Drosophila melanogaster Cysteine and histidine-rich domain-containing protein morgana (mora) [Q9VCC0]

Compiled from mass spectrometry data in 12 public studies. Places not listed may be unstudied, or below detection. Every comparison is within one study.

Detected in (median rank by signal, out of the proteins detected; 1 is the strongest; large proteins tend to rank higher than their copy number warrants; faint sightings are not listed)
preblastoderm embryo extract  rank 600 of 2500 (1 study)
testis  rank 930 of 5700 (1 study)
embryo  rank 810 of 1600 (1 study)
S2R+ cells  rank 1300 of 4200 (1 study)
prepupa  rank 2400 of 6900 (1 study)
larva  rank 2500 of 5100 (2 studies, 1900 to 3100)
whole body  rank 2500 of 4900 (2 studies, 1900 to 3200)
head  rank 3000 of 5300 (3 studies, 2600 to 3100)

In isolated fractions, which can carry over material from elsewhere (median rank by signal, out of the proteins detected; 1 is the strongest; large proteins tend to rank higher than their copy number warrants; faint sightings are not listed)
L2-4 cells, cytoplasm  rank 780 of 3300 (1 study)
L2-4 cells, membranes  rank 1100 of 3900 (1 study)
L2-4 cells, soluble nuclear extract  rank 1100 of 3800 (1 study)

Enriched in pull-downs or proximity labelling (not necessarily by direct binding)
NeutrAvidin pull-downs of biotinylated proteins from fat body of Drosophila melanogaster larvae 6 h after wing imaginal disc ablation | cytosolic V5-TurboID vs lacZ without TurboID | quantified only in cytosolic V5-TurboID (n=3)
NeutrAvidin pull-downs of biotinylated proteins from fat body of Drosophila melanogaster larvae 0 h after wing imaginal disc ablation | cytosolic V5-TurboID vs lacZ without TurboID | 30-fold (n=3)